Bacteroides thetaiotaomicron BT_4098 Trk system potassium uptake protein TrkA [Q8A0C3]

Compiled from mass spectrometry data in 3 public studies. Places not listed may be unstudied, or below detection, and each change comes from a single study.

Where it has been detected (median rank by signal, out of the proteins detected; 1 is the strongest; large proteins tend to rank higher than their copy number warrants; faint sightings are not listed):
- cultured cells; no. 1100 of 2000 (3 studies, 1000 to 1200)
- cultured cells (Bacteroides thetaiotaomicron with Agathobacter rectalis); no. 1300 of 2000 (1 study)

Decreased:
- Bacteroides thetaiotaomicron VPI-5482 cultures in minimal medium | egg-white protein vs glucose as sole carbon source | 2.5-fold (n=3)
- Bacteroides thetaiotaomicron VPI-5482 cultures in minimal medium | mucin vs glucose as sole carbon source | 2.3-fold (n=3)